Title: Aedes aegypti 5577996 – 60S ribosomal protein L32

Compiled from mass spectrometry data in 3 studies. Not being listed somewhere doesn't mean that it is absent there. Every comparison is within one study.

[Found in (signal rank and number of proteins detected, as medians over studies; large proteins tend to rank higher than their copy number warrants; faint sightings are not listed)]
* Aag-2 cells	#100 of 1400 (1 study)
* larva	#130 of 860 (1 study)
* Aag-2 cells (Aedes aegypti with Chikungunya virus)	#200 of 1300 (1 study)
* embryo (Aedes aegypti with Wolbachia pipientis)	#260 of 1000 (1 study)
* testis (Aedes aegypti with Wolbachia pipientis)	#480 of 2400 (1 study)